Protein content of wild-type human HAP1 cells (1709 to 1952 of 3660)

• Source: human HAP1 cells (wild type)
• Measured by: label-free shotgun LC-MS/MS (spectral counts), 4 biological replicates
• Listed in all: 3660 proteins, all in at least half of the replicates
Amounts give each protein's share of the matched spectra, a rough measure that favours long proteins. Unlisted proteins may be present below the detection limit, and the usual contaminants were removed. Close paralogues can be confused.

| Gene | Share (ppm) | Seen in |
| --- | --- | --- |
| EIF2B3 | 140 | 4/4 |
| YLPM1 | 140 | 4/4 |
| PAIP1 | 140 | 4/4 |
| HACL1 | 140 | 4/4 |
| HNRNPLL | 140 | 4/4 |
| PPIH | 140 | 4/4 |
| ABI1 | 140 | 4/4 |
| SDAD1 | 130 | 4/4 |
| MRPL3 | 130 | 4/4 |
| ENOPH1 | 130 | 4/4 |
| NDUFB9 | 130 | 4/4 |
| SCAMP3 | 130 | 4/4 |
| RPS27 | 130 | 4/4 |
| CTSZ | 130 | 4/4 |
| ELOB | 130 | 4/4 |
| CASK | 130 | 4/4 |
| ARMC1 | 130 | 4/4 |
| M6PR | 130 | 4/4 |
| PIR | 130 | 4/4 |
| GDI1 | 130 | 4/4 |
| TMEM43 | 130 | 4/4 |
| LAMP2 | 130 | 4/4 |
| UBQLN2 | 130 | 4/4 |
| CPD | 130 | 4/4 |
| ILKAP | 130 | 4/4 |
| MRPS5 | 130 | 4/4 |
| UBE2V1 | 130 | 4/4 |
| HINT1 | 130 | 4/4 |
| NAA50 | 130 | 4/4 |
| RPL24 | 130 | 4/4 |
| NMD3 | 130 | 4/4 |
| RCOR3/RCOR1 | 130 | 4/4 |
| RNF5 | 130 | 4/4 |
| SENP3 | 130 | 4/4 |
| GPC3 | 130 | 4/4 |
| C8orf33 | 130 | 4/4 |
| TFAP2A/TFAP2C | 130 | 4/4 |
| WTAP | 130 | 4/4 |
| MT-ND5 | 130 | 4/4 |
| ZNRD2 | 130 | 4/4 |
| FADS1 | 130 | 4/4 |
| PEX19 | 130 | 4/4 |
| SRSF5 | 130 | 4/4 |
| ERVK-6 | 130 | 4/4 |
| SCD | 130 | 4/4 |
| SCAMP2 | 130 | 4/4 |
| PUDP | 130 | 4/4 |
| CAPN2 | 130 | 4/4 |
| RO60 | 130 | 4/4 |
| MIX23 | 130 | 4/4 |
| RPS28 | 130 | 4/4 |
| MRPL24 | 130 | 4/4 |
| ORC4 | 130 | 4/4 |
| PPP1R10 | 130 | 4/4 |
| NCSTN | 130 | 4/4 |
| PPP4C | 130 | 4/4 |
| DNAJC3 | 130 | 4/4 |
| ESF1 | 130 | 4/4 |
| TXLNGY/TXLNG | 130 | 4/4 |
| GEMIN2 | 130 | 4/4 |
| SEC24B | 130 | 4/4 |
| CRKL | 130 | 3/4 |
| MCFD2 | 130 | 4/4 |
| DCAF7 | 130 | 4/4 |
| SPNS1 | 130 | 4/4 |
| NDUFS8 | 130 | 4/4 |
| MRPS18B | 130 | 4/4 |
| CENPV | 130 | 4/4 |
| HIBADH | 130 | 4/4 |
| LIG3 | 130 | 4/4 |
| UBE2K | 130 | 4/4 |
| HMGA1 | 130 | 4/4 |
| CALD1 | 130 | 4/4 |
| RBM5 | 130 | 4/4 |
| LCLAT1 | 130 | 4/4 |
| TMX3 | 130 | 4/4 |
| CIT | 130 | 4/4 |
| CAPN1 | 130 | 4/4 |
| ATAD1 | 130 | 4/4 |
| NUBP2 | 130 | 4/4 |
| UBE2D3/UBE2D2 | 130 | 4/4 |
| TIMM9 | 130 | 4/4 |
| ARF5 | 130 | 4/4 |
| HMBS | 130 | 4/4 |
| DBT | 120 | 4/4 |
| NSD2 | 120 | 4/4 |
| PDCD10 | 120 | 4/4 |
| RAB8A | 120 | 4/4 |
| ADA | 120 | 3/4 |
| INCENP | 120 | 4/4 |
| CHORDC1 | 120 | 4/4 |
| NUSAP1 | 120 | 4/4 |
| ELOVL5 | 120 | 4/4 |
| CNBP | 120 | 4/4 |
| RANBP3 | 120 | 4/4 |
| PPIG | 120 | 4/4 |
| NT5DC2 | 120 | 4/4 |
| CXADR | 120 | 4/4 |
| GATB | 120 | 4/4 |
| ATP6AP2 | 120 | 4/4 |
| CDK11B/PTK6/CDK11A | 120 | 4/4 |
| ACOT13 | 120 | 4/4 |
| WARS2 | 120 | 4/4 |
| ATP6V1E1/ATP6V1E2 | 120 | 4/4 |
| MRPL45 | 120 | 4/4 |
| ANAPC7 | 120 | 4/4 |
| ARL1 | 120 | 4/4 |
| PPAT | 120 | 4/4 |
| SARS1 | 120 | 4/4 |
| MRPL38 | 120 | 4/4 |
| AARS2 | 120 | 4/4 |
| BRAT1 | 120 | 4/4 |
| MRPS24 | 120 | 4/4 |
| RAB13 | 120 | 4/4 |
| CTCF/CTCFL | 120 | 4/4 |
| RDH13 | 120 | 4/4 |
| ETHE1 | 120 | 4/4 |
| RPL36 | 120 | 4/4 |
| ITGAV | 120 | 4/4 |
| GAR1 | 120 | 4/4 |
| LSG1 | 120 | 4/4 |
| MRPS23 | 120 | 4/4 |
| MEIS1/MEIS3 | 120 | 4/4 |
| CIAPIN1 | 120 | 4/4 |
| DAP3 | 120 | 4/4 |
| POLR2J/POLR2J2/POLR2J3 | 120 | 4/4 |
| NDUFA13 | 120 | 4/4 |
| TXNDC17 | 120 | 4/4 |
| WAPL | 120 | 4/4 |
| RAP1GDS1 | 120 | 4/4 |
| NFYB | 120 | 4/4 |
| EXOSC7 | 120 | 4/4 |
| CORO1A | 120 | 4/4 |
| ISOC1 | 120 | 4/4 |
| NDUFS6 | 120 | 4/4 |
| RBP1 | 120 | 4/4 |
| RAB3GAP1 | 120 | 4/4 |
| PFDN2 | 120 | 4/4 |
| SNX2 | 120 | 4/4 |
| ARL2 | 120 | 4/4 |
| POLRMT | 120 | 4/4 |
| SLC7A3 | 120 | 4/4 |
| AP3B1/AP3B2 | 120 | 4/4 |
| DDX31 | 120 | 4/4 |
| BLVRA | 120 | 4/4 |
| MRPS34 | 120 | 4/4 |
| KIF2A/KIF2B | 120 | 4/4 |
| LEO1 | 120 | 4/4 |
| GPD2 | 120 | 4/4 |
| ATP6AP1 | 120 | 4/4 |
| NUFIP2 | 120 | 4/4 |
| SRSF11 | 120 | 4/4 |
| IPO8 | 120 | 4/4 |
| ZRANB2 | 120 | 4/4 |
| MRPL50 | 120 | 4/4 |
| MCM3AP | 120 | 4/4 |
| IDE | 120 | 4/4 |
| POLR1F | 120 | 4/4 |
| UBA6 | 120 | 4/4 |
| INTS8 | 120 | 3/4 |
| TMEM30B/TMEM30A | 120 | 4/4 |
| ZC3H13 | 120 | 4/4 |
| NDUFAF2 | 120 | 3/4 |
| CORO7 | 120 | 4/4 |
| MRPL47 | 120 | 4/4 |
| CHLSN | 120 | 4/4 |
| POLR1E | 120 | 4/4 |
| YTHDC2 | 120 | 4/4 |
| DDX51 | 120 | 4/4 |
| LAMB1 | 120 | 4/4 |
| TMX2 | 120 | 4/4 |
| FHL1 | 120 | 4/4 |
| TJP2 | 120 | 4/4 |
| CD70 | 120 | 4/4 |
| ABCC1 | 120 | 4/4 |
| CTDSPL2 | 120 | 4/4 |
| MTFP1 | 110 | 4/4 |
| ATP5MG | 110 | 4/4 |
| VMP1 | 110 | 4/4 |
| TACC3 | 110 | 4/4 |
| HDAC6 | 110 | 4/4 |
| KNOP1 | 110 | 4/4 |
| DHCR7 | 110 | 4/4 |
| TNKS1BP1 | 110 | 4/4 |
| ARPC3 | 110 | 3/4 |
| VPS26A | 110 | 4/4 |
| AKR7A2/AKR7L | 110 | 4/4 |
| CCDC51 | 110 | 4/4 |
| CEP43 | 110 | 3/4 |
| BCCIP | 110 | 4/4 |
| TFAM | 110 | 4/4 |
| PHF5A | 110 | 4/4 |
| LSM3 | 110 | 3/4 |
| NOM1 | 110 | 4/4 |
| PUS7 | 110 | 4/4 |
| NPTN | 110 | 4/4 |
| EBP | 110 | 4/4 |
| RHOG | 110 | 4/4 |
| RTN3 | 110 | 4/4 |
| ABT1 | 110 | 4/4 |
| GLRX5 | 110 | 4/4 |
| RETSAT | 110 | 4/4 |
| PPP2R5C/PPP2R5B | 110 | 4/4 |
| SMARCC2 | 110 | 4/4 |
| MFAP1 | 110 | 3/4 |
| CLPTM1L | 110 | 4/4 |
| IBA57 | 110 | 4/4 |
| MRPS7 | 110 | 4/4 |
| MRPL39 | 110 | 4/4 |
| PFDN5 | 110 | 4/4 |
| ARMC8 | 110 | 4/4 |
| ECI2 | 110 | 4/4 |
| RPL27A | 110 | 4/4 |
| ZMYND8 | 110 | 4/4 |
| MINPP1 | 110 | 4/4 |
| QKI | 110 | 4/4 |
| PDCD6 | 110 | 4/4 |
| THOC7 | 110 | 4/4 |
| NXN | 110 | 4/4 |
| FKBP1A | 110 | 4/4 |
| SEPTIN6 | 110 | 4/4 |
| ICMT | 110 | 4/4 |
| SACS | 110 | 4/4 |
| S100A10 | 110 | 4/4 |
| MYO1C | 110 | 4/4 |
| TASOR | 110 | 4/4 |
| CTH | 110 | 4/4 |
| DHX29 | 110 | 4/4 |
| DST | 110 | 4/4 |
| CLPP | 110 | 4/4 |
| CCDC43 | 110 | 3/4 |
| NELFCD | 110 | 4/4 |
| GRB2 | 110 | 4/4 |
| NDUFA4 | 110 | 4/4 |
| WDR74 | 110 | 4/4 |
| PLCD1 | 110 | 3/4 |
| PIGS | 110 | 4/4 |
| PPIE | 110 | 4/4 |
| TRIM33 | 110 | 4/4 |
| TWF2 | 110 | 4/4 |
| POLR2I | 110 | 4/4 |
| MRPL2 | 110 | 4/4 |
| RAB35 | 110 | 4/4 |
| ARL6IP5 | 110 | 4/4 |